## Rattus norvegicus Txn1, Thioredoxin

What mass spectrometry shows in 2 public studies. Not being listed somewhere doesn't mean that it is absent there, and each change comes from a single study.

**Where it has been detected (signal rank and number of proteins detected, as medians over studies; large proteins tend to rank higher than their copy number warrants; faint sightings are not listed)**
right ventricle — no. 370 of 5300 (1 study)
right atrium — no. 420 of 5700 (1 study)
left atrium — no. 430 of 5600 (1 study)
left ventricle — no. 470 of 5400 (1 study)
R28 cells — no. 1300 of 4200 (1 study)